Title: hyl-2 Ceramide synthase hyl-2 in Caenorhabditis elegans

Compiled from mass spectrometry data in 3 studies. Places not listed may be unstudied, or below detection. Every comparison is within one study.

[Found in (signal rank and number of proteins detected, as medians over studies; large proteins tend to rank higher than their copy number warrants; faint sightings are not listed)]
- larva [no. 2100 of 3300 (1 study)]
- whole animal [no. 3700 of 6000 (1 study)]

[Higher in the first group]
- tif-1A RNAi vs control RNAi at adult day 12 — whole adult Caenorhabditis elegans worms fed E. coli HT115 — 3.5× (n=5)